# Pseudomonas aeruginosa PA4333 Fumarate hydratase class I

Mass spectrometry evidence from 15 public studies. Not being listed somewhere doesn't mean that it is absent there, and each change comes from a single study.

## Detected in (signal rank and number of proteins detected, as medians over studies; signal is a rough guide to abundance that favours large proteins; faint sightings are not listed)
- cultured cells (Pseudomonas aeruginosa with Pseudomonas phage WCHPA-P1) [no. 100 of 3400 (1 study)]
- cultured cells [no. 240 of 2800 (10 studies, middle half 180 to 290)]
- cultured cells (Pseudomonas aeruginosa with Pseudomonas phage phiKZ) [no. 250 of 3000 (2 studies, 200 to 300)]
- intracellular in epithelial cells (Pseudomonas aeruginosa with Homo sapiens) [no. 400 of 4200 (1 study)]

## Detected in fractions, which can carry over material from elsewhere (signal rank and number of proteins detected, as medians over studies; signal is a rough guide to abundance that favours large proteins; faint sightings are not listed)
- cultured cells, cell surface [no. 65 of 930 (1 study)]
- cultured cells, soluble fraction [no. 150 of 2200 (1 study)]
- cultured cells, culture medium [no. 94 of 590 (1 study)]

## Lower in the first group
- Pseudomonas aeruginosa clinical isolate LESB58 grown in cation-adjusted Mueller-Hinton broth | hydrogen peroxide (2 h) vs untreated 2 h control | 2.4-fold (n=4)
- Pseudomonas aeruginosa clinical isolate LESB58 grown in cation-adjusted Mueller-Hinton broth | carbenicillin (4 h) vs untreated 4 h control | 2-fold (n=4)
- Pseudomonas aeruginosa clinical isolate LESlike1 grown in cation-adjusted Mueller-Hinton broth | hydrogen peroxide (2 h) vs untreated 2 h control | 1.5-fold (n=4)